**Proteins in the insoluble extracellular matrix fraction of human lung tissue without interstitial lung disease [1-197 of 1379]**

Lung tissue from people without interstitial lung disease was pulverized and lysed in a deoxycholate buffer. The pellet left after centrifugation, which holds cross-linked and poorly soluble extracellular matrix (ECM), was dissolved in guanidinium hydrochloride and analysed by label-free mass spectrometry. Intensity-based absolute quantification (iBAQ) approximates the molar amount of each protein.

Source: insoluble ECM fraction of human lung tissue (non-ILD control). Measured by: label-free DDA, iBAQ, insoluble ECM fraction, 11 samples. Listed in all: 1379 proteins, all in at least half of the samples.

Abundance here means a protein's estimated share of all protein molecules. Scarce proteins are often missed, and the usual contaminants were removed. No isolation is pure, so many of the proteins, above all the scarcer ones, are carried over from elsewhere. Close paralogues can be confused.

| Gene | Share (%) | Annotated in |
| --- | --- | --- |
| COL1A1 | 8.2 | secreted and extracellular space |
| COL1A2 | 6.3 | secreted and extracellular space |
| APCS | 6.2 | secreted |
| OGN | 3.8 | secreted and extracellular space |
| BGN | 3.6 | secreted and extracellular space |
| DPT | 3.5 | secreted and extracellular space |
| TGM2 | 2.5 | cytoplasm and cytosol |
| COL3A1 | 2.5 | secreted and extracellular space |
| DCN | 2.1 | secreted and extracellular space |
| LGALS1 | 2.1 | secreted and extracellular space |
| VTN | 2 | secreted and extracellular space |
| COL6A3 | 2 | secreted and extracellular space |
| COL6A1 | 1.7 | secreted and extracellular space |
| H4C1 | 1.6 | nucleus and chromosome |
| COL6A2 | 1.6 | secreted and extracellular space |
| CTSG | 1.5 | cell membrane and cytoplasmic granule |
| LYZ | 1.5 | secreted |
| CLU | 1.3 | secreted and cytoplasm |
| HBB | 1.2 |  |
| LUM | 1.1 | secreted and extracellular space |
| H2BC14 | 1.1 | nucleus and chromosome |
| FN1 | 0.88 | secreted and extracellular space |
| H2BC21 | 0.86 | nucleus and chromosome |
| VDAC1 | 0.8 | mitochondrion and cell membrane |
| PRELP | 0.76 | secreted and extracellular space |
| H3-3A | 0.76 | nucleus and chromosome |
| TINAGL1 | 0.7 | secreted |
| RPS27A | 0.69 | cytoplasm and nucleus |
| HBA1 | 0.69 |  |
| NID1 | 0.66 | secreted and extracellular space |
| TIMP3 | 0.66 | secreted and extracellular space |
| S100A9 | 0.63 | secreted and cytoplasm |
| VIM | 0.63 | cytoplasm and cytoskeleton |
| VDAC2 | 0.62 | mitochondrion and membrane |
| TPSAB1 | 0.61 | secreted |
| FGB | 0.61 | secreted |
| HSPG2 | 0.59 | secreted and extracellular space |
| RNASE3 | 0.54 | secreted |
| SLPI | 0.54 | secreted |
| FGG | 0.52 | secreted |
| LAMC1 | 0.51 | secreted and extracellular space |
| MFAP4 | 0.5 | secreted and extracellular space |
| MYL6 | 0.46 |  |
| TGFBI | 0.44 | secreted and extracellular space |
| COL5A2 | 0.42 | secreted and extracellular space |
| ACTG1 | 0.41 | cytoplasm and cytoskeleton |
| ELANE | 0.41 | cytoplasmic vesicle and phagosome |
| PPIA | 0.34 | cytoplasm and secreted |
| LAMB2 | 0.34 | secreted and extracellular space |
| FGA | 0.31 | secreted |
| RPS9 | 0.29 | cytoplasm and nucleus |
| RPS8 | 0.28 | cytoplasm and membrane |
| GRN | 0.26 | secreted and lysosome |
| ADH1B | 0.26 | cytoplasm |
| S100A8 | 0.26 | secreted and cytoplasm |
| RPL27A | 0.25 | cytoplasm |
| CTSD | 0.25 | lysosome and melanosome |
| RPL18 | 0.25 | cytoplasm and cytosol |
| PPIB | 0.25 | virion and endoplasmic reticulum |
| AGRN | 0.23 | secreted and extracellular space |
| EMILIN1 | 0.22 | secreted and extracellular space |
| POSTN | 0.21 | Golgi and secreted |
| COL4A2 | 0.21 | secreted and extracellular space |
| VDAC3 | 0.21 | mitochondrion and membrane |
| CAV1 | 0.2 | Golgi and cell membrane |
| RPS24 | 0.19 | cytoplasm and nucleus |
| COL5A1 | 0.19 | secreted and extracellular space |
| ALDOA | 0.19 | cytoplasm and myofibril |
| COL6A6 | 0.19 | secreted and extracellular space |
| AMBP | 0.18 | secreted and endoplasmic reticulum |
| PRG2 | 0.18 | secreted and cytoplasmic vesicle |
| EEF1A1 | 0.18 | cytoplasm and nucleus |
| NID2 | 0.18 | secreted and extracellular space |
| CXCL17 | 0.18 | secreted |
| SERPINA1 | 0.18 | secreted and endoplasmic reticulum |
| IGLC3 | 0.18 | secreted and cell membrane |
| NAPSA | 0.17 | secreted |
| CD59 | 0.17 | cell membrane and secreted |
| LAMA5 | 0.17 | secreted and extracellular space |
| COL8A1 | 0.17 | secreted and extracellular space |
| SBSPON | 0.16 | secreted and extracellular space |
| ANXA2 | 0.16 | secreted and extracellular space |
| PFN1 | 0.16 | cytoplasm and cytoskeleton |
| RPL28 | 0.15 | cytoplasm |
| DES | 0.15 | cytoplasm and myofibril |
| COL4A1 | 0.14 | secreted and extracellular space |
| PLA2G2A | 0.14 | secreted and cell membrane |
| RPL18A | 0.14 | cytoplasm |
| IGG1 | 0.14 | secreted and cell membrane |
| TXN | 0.14 | nucleus and cytoplasm |
| RPS6 | 0.14 | cytoplasm and nucleus |
| RPL3 | 0.14 | nucleus and nucleolus |
| MPO | 0.14 | lysosome |
| PRDX2 | 0.14 | cytoplasm |
| COL7A1 | 0.13 | secreted and extracellular space |
| EPX | 0.13 | cytoplasmic granule |
| H1-0 | 0.13 | nucleus and chromosome |
| AZU1 | 0.13 | cytoplasmic granule membrane |
| MYH9 | 0.12 | cytoplasm and cytoskeleton |
| COL12A1 | 0.12 | secreted and extracellular space |
| ASPN | 0.12 | secreted and extracellular space |
| JCHAIN | 0.12 | secreted |
| RPL15 | 0.12 | cytoplasm |
| IGHM | 0.12 | secreted and cell membrane |
| RPL6 | 0.12 | cytoplasm and cytosol |
| MT-CO2 | 0.12 | mitochondrion |
| GAPDH | 0.12 | cytoplasm and cytosol |
| PRDX1 | 0.12 | cytoplasm and melanosome |
| CMA1 | 0.11 | secreted and cytoplasmic granule |
| LAMA4 | 0.11 | secreted and extracellular space |
| PTGDS | 0.11 | rough endoplasmic reticulum and nucleus |
| GPNMB | 0.11 | cell membrane and melanosome membrane |
| FLNA | 0.11 | cytoplasm and cell cortex |
| RPL19 | 0.11 | cytoplasm |
| MYH11 | 0.11 | melanosome |
| HSPB1 | 0.11 | cytoplasm and nucleus |
| RPL8 | 0.11 | cytoplasm |
| LMNA | 0.11 | nucleus and nucleoplasm |
| CA1 | 0.1 | cytoplasm |
| RPL24 | 0.1 | cytoplasm |
| RPL14 | 0.1 | cytoplasm |
| IGKV3-20 | 0.1 | secreted and cell membrane |
| CPA3 | 0.099 | cytoplasmic vesicle and secretory vesicle |
| LAMA3 | 0.098 | secreted and extracellular space |
| LAMC2 | 0.098 | secreted and extracellular space |
| PRG3 | 0.096 | cytoplasmic granule |
| OLFML1 | 0.091 | secreted |
| CHCHD3 | 0.091 | mitochondrion and cytoplasm |
| MFAP5 | 0.091 | secreted and extracellular space |
| SFTPB | 0.091 | secreted and extracellular space |
| COL14A1 | 0.09 | secreted and extracellular space |
| COX4I1 | 0.089 | mitochondrion |
| IGHG2 | 0.089 | secreted and cell membrane |
| LGALS3 | 0.088 | cytoplasm and nucleus |
| CA4 | 0.088 | cell membrane |
| LAMB1 | 0.085 | secreted and extracellular space |
| IGKC | 0.085 | secreted and cell membrane |
| MACROH2A1 | 0.084 | nucleus and chromosome |
| HLA-DRA | 0.083 | cell membrane and endoplasmic reticulum |
| MFAP2 | 0.083 | secreted and extracellular space |
| RPL13 | 0.079 | cytoplasm |
| RPL35A | 0.079 | cytoplasm |
| LAMB3 | 0.077 | secreted and extracellular space |
| IGHA1 | 0.077 | secreted and cell membrane |
| FBN1 | 0.076 | secreted and extracellular space |
| STOM | 0.074 | cell membrane and cytoplasm |
| RPS4X | 0.073 | cytoplasm and nucleus |
| HK1 | 0.073 | mitochondrion and cytoplasm |
| TSPO | 0.071 | mitochondrion |
| RPS26 | 0.071 | cytoplasm and cytosol |
| RPL7A | 0.07 | cytoplasm |
| ASAH1 | 0.07 | lysosome and secreted |
| AGER | 0.069 | cell membrane and cell projection |
| ENO1 | 0.069 | cytoplasm and cell membrane |
| AQP1 | 0.069 | cell membrane |
| TNXB | 0.068 | secreted and extracellular space |
| H1-2 | 0.067 | nucleus and chromosome |
| RPS2 | 0.067 | cytoplasm and nucleus |
| SLC25A24 | 0.066 | mitochondrion |
| PRTN3 | 0.064 | cytoplasmic granule and secreted |
| RPS20 | 0.063 | cytoplasm |
| RPS16 | 0.063 | cytoplasm and nucleus |
| FTL | 0.063 | cytoplasmic vesicle and autophagosome |
| RPL23 | 0.062 | cytoplasm |
| PGK1 | 0.062 | cytoplasm and cytosol |
| DEFA4 | 0.061 | secreted and cytoplasmic vesicle |
| HNRNPA2B1 | 0.061 | nucleus and nucleoplasm |
| CAVIN1 | 0.06 | membrane and caveola |
| RPS3 | 0.06 | cytoplasm and nucleus |
| CFH | 0.059 | secreted |
| UQCRC2 | 0.059 | mitochondrion |
| MVP | 0.059 | cytoplasm and nucleus |
| AOC3 | 0.057 | cell membrane |
| RPL27 | 0.057 | cytoplasm and cytosol |
| VWA1 | 0.056 | secreted and extracellular space |
| ORM1 | 0.056 | secreted |
| FBLN5 | 0.055 | secreted and extracellular space |
| RPL32 | 0.055 | cytoplasm |
| ALOX5AP | 0.054 | nucleus and endoplasmic reticulum |
| HRG | 0.052 | secreted |
| PSAP | 0.052 | lysosome and secreted |
| TUBB | 0.051 | cytoplasm and cytoskeleton |
| RAN | 0.051 | nucleus and cytoplasm |
| TNC | 0.051 | secreted and extracellular space |
| TAGLN2 | 0.05 |  |
| EHD2 | 0.05 | cell membrane and membrane |
| RPL7 | 0.05 | cytoplasm |
| RPS23 | 0.05 | cytoplasm and cytosol |
| RPL4 | 0.05 | cytoplasm |
| PHB2 | 0.049 | mitochondrion and cytoplasm |
| DPYSL2 | 0.049 | cytoplasm and cytosol |
| RPL21 | 0.049 | cytoplasm and cytosol |
| RPL35 | 0.047 | cytoplasm |
| HBD | 0.047 |  |
| HTRA1 | 0.046 | cell membrane and secreted |
| TF | 0.046 | secreted |
| HNRNPA0 | 0.046 | nucleus |

Fibrillar collagen I chains lead the list, followed by serum amyloid P component and small leucine-rich proteoglycans such as mimecan, biglycan and decorin, with collagen VI chains and basement-membrane components like nidogen-1, perlecan and laminins also present. Blood and inflammatory-cell proteins, including hemoglobin, fibrinogen chains and neutrophil granule enzymes such as cathepsin G and elastase, co-sediment with the matrix because lung tissue holds blood. Histones are also abundant, so the fraction is not pure matrix.